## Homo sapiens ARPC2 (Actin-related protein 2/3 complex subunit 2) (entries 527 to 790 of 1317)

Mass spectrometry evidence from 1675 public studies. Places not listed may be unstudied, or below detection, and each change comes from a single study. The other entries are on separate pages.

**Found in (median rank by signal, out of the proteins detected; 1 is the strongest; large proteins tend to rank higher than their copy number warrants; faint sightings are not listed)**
* PANC-1 and stellate cell co-culture — no. 420 of 2200 (1 study)
* honeycomb cyst airway — no. 540 of 3500 (1 study)
* A1847 cells — no. 600 of 4400 (1 study)
* C3A cells — no. 530 of 3400 (1 study)
* decidua — no. 390 of 1900 (1 study)
* UPMM3 cells — no. 510 of 3200 (1 study)
* liver — no. 620 of 4700 (21 studies, middle half 500 to 850)
* A549-ACE2 cells (Homo sapiens with Severe acute respiratory syndrome-related coronavirus) — no. 680 of 5700 (1 study)
* hTERT-BJ-5ta fibroblasts — no. 440 of 2300 (1 study)
* HepAD38 cells — no. 600 of 4400 (1 study)
* DLD-1 cells — no. 560 of 3800 (9 studies, middle half 500 to 700)
* RKO cells — no. 660 of 5200 (9 studies, middle half 400 to 720)
* breast — no. 470 of 2600 (5 studies, 400 to 700)
* A549-ACE2 cells — no. 690 of 5700 (3 studies, 330 to 1200)
* craniopharyngioma — no. 550 of 3600 (1 study)
* A549-ACE2 cells (Homo sapiens with Severe acute respiratory syndrome coronavirus 2) — no. 690 of 5700 (3 studies, 320 to 1200)
* liver microtissues — no. 330 of 1300 (1 study)
* DKFZ-BT66 cells — no. 700 of 5700 (1 study)
* Capan-2 cells — no. 450 of 2400 (3 studies, 330 to 590)
* Huh7 cells (Homo sapiens with SARS coronavirus) — no. 740 of 6500 (1 study)
* SW480 cells — no. 740 of 6500 (9 studies, middle half 450 to 860)
* iPSC-derived cardiomyocyte differentiation culture — no. 610 of 4400 (1 study)
* breast tumor — no. 530 of 3200 (9 studies, middle half 380 to 620)
* valve interstitial cells — no. 810 of 7600 (1 study)
* SeAx cells — no. 550 of 3500 (1 study)
* 293T cells — no. 680 of 5400 (2 studies, 660 to 700)
* dermal interstitial fluid — no. 330 of 1300 (1 study)
* colorectal adenoma — no. 670 of 5200 (2 studies, 400 to 950)
* embryonic stem cells — no. 790 of 7100 (6 studies, 450 to 1800)
* iPSC-derived retinal pigment epithelium — no. 820 of 7600 (1 study)
* NCI-H23 cells — no. 690 of 5400 (2 studies, 360 to 1000)
* SaOS-2 cells — no. 690 of 5400 (2 studies, 190 to 1200)
* C1R cells — no. 450 of 2200 (1 study)
* WPMY-1 cells — no. 520 of 3100 (1 study)
* B-ALL cells — no. 400 of 1800 (1 study)
* cerebral cortex — no. 700 of 5500 (5 studies, 400 to 1100)
* trigeminal ganglion — no. 450 of 2300 (1 study)
* KARPAS-45 cells — no. 550 of 3400 (1 study)
* MNT-1 cells — no. 720 of 5800 (2 studies, 410 to 1000)
* iPSC-derived cardiomyocytes — no. 650 of 4600 (8 studies, middle half 450 to 800)
* H1792 cells — no. 510 of 2900 (1 study)
* HT-29 cells — no. 810 of 7100 (6 studies, 540 to 1300)
* saliva — no. 270 of 780 (10 studies, middle half 200 to 370)
* P12-ICHIKAWA cells — no. 550 of 3300 (1 study)
* pancreatic cancer cells — no. 760 of 6300 (3 studies, 160 to 1100)
* visceral adipose tissue — no. 460 of 2300 (3 studies, 330 to 690)
* iPS cells — no. 600 of 3800 (4 studies, 550 to 740)
* Ishikawa cells — no. 700 of 5400 (2 studies, 650 to 760)
* LN-18 cells — no. 460 of 2300 (1 study)
* OE19 cells — no. 550 of 3200 (1 study)
* Caco-2 cells — no. 670 of 4900 (6 studies, 330 to 1200)
* Caki-2 cells — no. 440 of 2100 (2 studies, 410 to 470)
* SK-N-SH cells (Homo sapiens with Severe acute respiratory syndrome coronavirus 2) — no. 660 of 4600 (1 study)
* KM12 cells — no. 720 of 5500 (2 studies, 510 to 920)
* mammary epithelial and breast cancer cell lines — no. 630 of 4300 (1 study)
* epithelium overlying fibroblastic foci — no. 490 of 2500 (1 study)
* 451Lu cells — no. 610 of 4000 (1 study)
* HaCaT cells — no. 550 of 3200 (8 studies, middle half 520 to 680)
* HAP1 cells — no. 810 of 7000 (12 studies, middle half 620 to 940)
* WaGa cells (Homo sapiens with Merkel cell polyomavirus) — no. 630 of 4200 (1 study)
* HFE145 cells — no. 480 of 2400 (1 study)
* OVCAR-3 cells — no. 840 of 7300 (3 studies, 580 to 1200)
* Huh1 cells — no. 750 of 5900 (2 studies, 740 to 750)
* HEK293T cells (Homo sapiens with Severe acute respiratory syndrome coronavirus 2) — no. 710 of 5200 (1 study)
* dental plaque (microbial community with Homo sapiens) — no. 490 of 2500 (1 study)
* iPSC-derived cortical neurons — no. 730 of 5500 (2 studies, 260 to 1200)
* umbilical artery — no. 220 of 500 (1 study)
* C-28/I2 cells — no. 610 of 3800 (1 study)
* endometrial stromal cells — no. 350 of 1300 (1 study)
* induced pluripotent stem cells — no. 820 of 7000 (20 studies, middle half 680 to 1000)
* left atrium — no. 720 of 5300 (1 study)
* esophagus — no. 520 of 2800 (6 studies, 230 to 940)
* colon submucosa/wall — no. 540 of 3000 (1 study)
* kidney cortex — no. 680 of 4600 (2 studies, 540 to 810)
* hepatocyte-like cells — no. 570 of 3300 (1 study)
* UMRC-2 cells — no. 490 of 2400 (1 study)
* T47D cells — no. 650 of 4300 (8 studies, middle half 560 to 1000)
* SUP-T1 cells — no. 520 of 2700 (2 studies, 460 to 580)
* chorionic villi — no. 340 of 1100 (2 studies, 260 to 410)
* neural stem cells — no. 920 of 8400 (2 studies, 710 to 1100)
* placental villi (Homo sapiens with Zika virus) — no. 570 of 3200 (1 study)
* MDA-MB-415 cells — no. 640 of 4000 (1 study)
* SW1990 cells — no. 850 of 7000 (1 study)
* pluripotent stem cells — no. 760 of 5600 (1 study)
* MKL-1 cells (Homo sapiens with Merkel cell polyomavirus) — no. 630 of 3900 (1 study)
* cerebellar cortex — no. 390 of 1500 (1 study)
* pluripotent stem cell-derived neurons — no. 650 of 4100 (1 study)
* KBM-7 cells — no. 890 of 7500 (1 study)
* iris — no. 540 of 2800 (1 study)
* VM-Cub-1 cells — no. 500 of 2400 (1 study)
* thyroid gland — no. 640 of 4000 (3 studies, 350 to 700)
* SW48 cells — no. 590 of 3400 (1 study)
* H292 cells — no. 420 of 1700 (1 study)
* paraganglioma — no. 600 of 3500 (1 study)
* IGROV1 cells — no. 740 of 5200 (1 study)
* NCI-H292 cells — no. 460 of 2000 (1 study)
* UPMM2 cells — no. 560 of 3000 (1 study)
* T-ALL cells — no. 710 of 4800 (2 studies, 470 to 960)
* Caki-1 cells — no. 480 of 2200 (3 studies, 320 to 500)
* oocytes — no. 450 of 1900 (1 study)
* AC16 cells (Homo sapiens with Severe acute respiratory syndrome coronavirus 2) — no. 680 of 4400 (1 study)
* articular cartilage — no. 650 of 3800 (2 studies, 410 to 880)
* iPSC-derived cardiac cells — no. 860 of 6800 (1 study)
* OMM2.3 cells — no. 600 of 3300 (1 study)
* U2OS cells — no. 740 of 5000 (19 studies, middle half 600 to 1100)
* Merkel cell carcinoma xenograft tumor (Homo sapiens with Mus musculus) — no. 1100 of 11000 (1 study)
* OVSAHO cells — no. 740 of 5000 (1 study)
* AC16 cells — no. 840 of 6500 (2 studies, 730 to 960)
* cardiac microtissue — no. 600 of 3300 (1 study)
* LNCaP cells — no. 810 of 6000 (7 studies, 700 to 1100)
* BEAS-2B cells — no. 750 of 5100 (2 studies, 280 to 1200)
* placental villi — no. 600 of 3200 (1 study)
* H4 neuroglioma cells — no. 620 of 3500 (1 study)
* BT40 cells — no. 720 of 4600 (1 study)
* urinary bladder — no. 590 of 3100 (2 studies, 550 to 620)
* SW1710 cells — no. 530 of 2500 (1 study)
* HPAC cells — no. 520 of 2400 (3 studies, 420 to 570)
* jejunal enteroids — no. 870 of 6700 (1 study)
* hCMEC/D3 cells — no. 790 of 5500 (2 studies, 670 to 910)
* skeletal muscle myotubes — no. 620 of 3400 (2 studies, 580 to 670)
* Purkinje cells — no. 620 of 3400 (1 study)
* H441 cells — no. 930 of 7600 (3 studies, 520 to 1200)
* neural progenitor cells — no. 810 of 5700 (5 studies, 210 to 940)
* HepG2 cells — no. 820 of 5800 (21 studies, middle half 640 to 1000)
* trophectoderm stem cells — no. 590 of 3000 (1 study)
* iPSC-derived cardioids — no. 730 of 4600 (1 study)
* adipocytes — no. 660 of 3700 (2 studies, 620 to 700)
* HEK293 cells — no. 810 of 5500 (51 studies, middle half 660 to 1100)
* Hs 766T cells — no. 530 of 2400 (2 studies, 440 to 620)
* UM-UC-3 cells — no. 700 of 4100 (2 studies, 660 to 730)
* vertebra bone marrow — no. 800 of 5400 (1 study)
* hepatic progenitor cells — no. 630 of 3400 (1 study)
* intervertebral disc — no. 410 of 1400 (1 study)
* gingiva — no. 410 of 1400 (1 study)
* iPSC-derived midbrain progenitor cells — no. 890 of 6700 (1 study)
* cultured breast cell line — no. 910 of 6900 (1 study)
* amygdala — no. 450 of 1700 (1 study)
* nasal secretions — no. 410 of 1400 (1 study)
* Huh7 cells (Homo sapiens with Severe acute respiratory syndrome coronavirus 2) — no. 840 of 5900 (2 studies, 560 to 1100)
* prostate cancer cells — no. 1000 of 8400 (2 studies, 700 to 1300)
* prefrontal cortex — no. 440 of 1600 (3 studies, 400 to 620)
* HCA2 fibroblasts — no. 490 of 2000 (1 study)
* anterior lens capsule — no. 820 of 5500 (1 study)
* OMM2.5 cells — no. 640 of 3400 (1 study)
* NT2-D1 cells — no. 770 of 4800 (1 study)
* HCT116 cells — no. 810 of 5300 (33 studies, middle half 680 to 1100)
* SK-N-BE(2) cells — no. 900 of 6600 (2 studies, 730 to 1100)
* air-liquid interface bronchial epithelial cultures (Homo sapiens with Rhinovirus C) — no. 500 of 1900 (1 study)
* exocrine pancreas parenchyma — no. 560 of 2500 (1 study)
* HFFF2 cells (Homo sapiens with Human betaherpesvirus 5) — no. 940 of 6800 (1 study)
* OV81.2 cells — no. 970 of 7200 (1 study)
* kidney — no. 630 of 3100 (8 studies, middle half 440 to 730)
* HK-2 cells — no. 780 of 4600 (2 studies, 510 to 1100)
* mitral valve — no. 620 of 3000 (1 study)
* OVCAR-8 cells — no. 900 of 6000 (3 studies, 740 to 1300)
* NCI-H660 cells — no. 1100 of 9500 (1 study)
* pancreatic stroma — no. 520 of 2000 (1 study)
* ReN-derived astrocytes — no. 560 of 2300 (1 study)
* myospheres — no. 580 of 2500 (1 study)
* Huh-7 Lunet cells — no. 600 of 2700 (1 study)
* A549 cells (Homo sapiens with Severe acute respiratory syndrome coronavirus 2) — no. 740 of 4100 (4 studies, 620 to 1600)
* white matter — no. 590 of 2600 (5 studies, 490 to 860)
* EA.hy926 cells — no. 1000 of 7900 (2 studies, 620 to 1400)
* NLF cells — no. 700 of 3600 (1 study)
* CHLA-266 cells — no. 620 of 2700 (1 study)
* proximal tubular epithelial cells — no. 950 of 6400 (1 study)
* cerebral thrombus — no. 280 of 530 (1 study)
* tear fluid and conjunctival cells — no. 400 of 1100 (1 study)
* ventricular zone — no. 610 of 2600 (1 study)
* SW1463 cells — no. 1100 of 8600 (1 study)
* RH36 cells — no. 790 of 4300 (1 study)
* lymph node — no. 550 of 2000 (1 study)
* right atrium — no. 880 of 5200 (2 studies, 780 to 990)
* adrenal gland — no. 970 of 6300 (3 studies, 490 to 1000)
* colon cancer cells — no. 960 of 6100 (1 study)
* A375R cells — no. 920 of 5600 (1 study)
* differentiated SH-SY5Y cells — no. 450 of 1300 (1 study)
* CuFi-5 cells — no. 740 of 3700 (1 study)
* UPMD2 cells — no. 690 of 3200 (1 study)
* A2780 cells — no. 960 of 6100 (4 studies, 830 to 1300)
* K562 cells — no. 950 of 5900 (24 studies, middle half 720 to 1400)
* SU-DIPGXIII cells — no. 630 of 2600 (1 study)
* VCaP cells — no. 1000 of 6300 (2 studies, 940 to 1100)
* prostate — no. 630 of 2500 (3 studies, 560 to 630)
* high-grade glioma — no. 740 of 3500 (2 studies, 700 to 780)
* HFE cells — no. 520 of 1700 (1 study)
* Huh7 cells (Homo sapiens with MERS coronavirus) — no. 1000 of 6900 (1 study)
* MDA-MB-436 cells — no. 510 of 1600 (1 study)
* LS174T cells — no. 870 of 4700 (2 studies, 600 to 1100)
* HEK293T cells — no. 920 of 5200 (47 studies, middle half 800 to 1100)
* PeTa cells — no. 770 of 3700 (1 study)
* breast lobules — no. 380 of 900 (1 study)
* H1688 cells — no. 590 of 2200 (1 study)
* TT cells — no. 1200 of 8100 (1 study)
* HFF cells infected with parasites (Toxoplasma gondii with Homo sapiens) — no. 810 of 4000 (1 study)
* cortical neurons — no. 600 of 2200 (1 study)
* T-REx-293 cells — no. 1100 of 7100 (2 studies, 750 to 1400)
* parietal cortex — no. 790 of 3700 (1 study)
* breast cell lines — no. 630 of 2300 (1 study)
* hepatocytes — no. 780 of 3500 (7 studies, 690 to 910)
* dental pulp — no. 380 of 870 (1 study)
* cardiac organoids — no. 950 of 5200 (2 studies, 940 to 950)
* Ewing sarcoma cells — no. 1100 of 7300 (1 study)
* substantia nigra — no. 750 of 3200 (4 studies, 560 to 1000)
* MKN45 cells — no. 660 of 2400 (1 study)
* fibroblasts (Homo sapiens with Human betaherpesvirus 5) — no. 1100 of 6900 (1 study)
* heart left ventricle — no. 990 of 5500 (3 studies, 880 to 1200)
* BE(2)-C cells — no. 1000 of 5400 (2 studies, 680 to 1300)
* HK-2 cells (Homo sapiens with Severe acute respiratory syndrome coronavirus 2) — no. 890 of 4300 (1 study)
* muscle-tendon tissue — no. 740 of 3000 (1 study)
* bone marrow stromal stem cells — no. 820 of 3700 (1 study)
* distal colon — no. 540 of 1600 (1 study)
* 786-O cells — no. 590 of 1900 (2 studies, 570 to 620)
* inner annulus fibrosus — no. 420 of 970 (1 study)
* trophoblast stem cells — no. 990 of 5200 (2 studies, 720 to 1200)
* semen — no. 580 of 1800 (1 study)
* HCC38 cells — no. 430 of 960 (1 study)
* MKN cells — no. 650 of 2200 (1 study)
* cartilage — no. 350 of 620 (1 study)
* SU.86.86 cells — no. 1200 of 7900 (1 study)
* HPB-ALL cells — no. 790 of 3200 (1 study)
* mammary gland — no. 430 of 950 (1 study)
* AMO-1 cells — no. 1000 of 5300 (1 study)
* duodenum — no. 510 of 1300 (2 studies, 500 to 520)
* BT12 cells — no. 680 of 2400 (1 study)
* SK-N-BE(2) cells (Homo sapiens with Human alphaherpesvirus 3) — no. 1000 of 5600 (1 study)
* LUHMES cells — no. 960 of 4700 (2 studies, 610 to 1300)
* exocrine pancreas — no. 1100 of 5800 (2 studies, 450 to 1700)
* ACH-3P cells — no. 710 of 2600 (1 study)
* GSC456 glioblastoma stem cells — no. 1200 of 7000 (1 study)
* 22Rv1 cells — no. 1000 of 5100 (8 studies, middle half 690 to 1200)
* brain organoids (Homo sapiens with Oropouche virus) — no. 1000 of 5200 (1 study)
* NBL-S cells — no. 880 of 3900 (1 study)
* NUGC cells — no. 670 of 2200 (1 study)
* left ventricle — no. 1000 of 5000 (5 studies, 720 to 1500)
* kidney organoids — no. 880 of 3800 (2 studies, 660 to 1100)
* NUGC-4 cells — no. 690 of 2300 (1 study)
* proximal colon — no. 560 of 1600 (1 study)
* pheochromocytoma cells — no. 860 of 3600 (1 study)
* right atrial appendage — no. 900 of 3900 (1 study)
* blastocyst — no. 1100 of 5800 (1 study)
* lymph node perfusate — no. 560 of 1500 (1 study)
* hematopoietic stem cells — no. 850 of 3500 (1 study)
* Huh7 xenograft tumor (Homo sapiens with Mus musculus) — no. 960 of 4400 (1 study)
* subcutaneous adipose tissue — no. 800 of 3100 (4 studies, 440 to 900)
* pancreatic ductal adenocarcinoma cells — no. 550 of 1400 (1 study)
* abdominal aorta — no. 360 of 600 (1 study)
* H9 embryonic stem cells — no. 980 of 4600 (1 study)
* MD55A3 cells — no. 1300 of 7700 (1 study)
* alveolar type 2 epithelial cells — no. 740 of 2600 (1 study)
* retina — no. 940 of 4100 (2 studies, 820 to 1100)
* ovary — no. 880 of 3600 (2 studies, 700 to 1100)
* hepatocyte spheroids — no. 830 of 3200 (3 studies, 700 to 850)
* terminal ileum — no. 580 of 1500 (1 study)
* induced hepatocytes — no. 1100 of 5900 (1 study)
* oral squamous cell carcinoma tissue — no. 610 of 1700 (1 study)
* HBLAK cells — no. 740 of 2400 (1 study)
* anus — no. 760 of 2600 (1 study)
* blood — no. 710 of 2200 (2 studies, 570 to 840)
* neuroblastoma cells — no. 940 of 3800 (1 study)
* synovial fluid — no. 340 of 490 (1 study)
* SUIT-2 cells — no. 730 of 2300 (2 studies, 670 to 790)
* PL45 cells — no. 760 of 2500 (1 study)
* ERα-CALUX cells — no. 1000 of 4700 (1 study)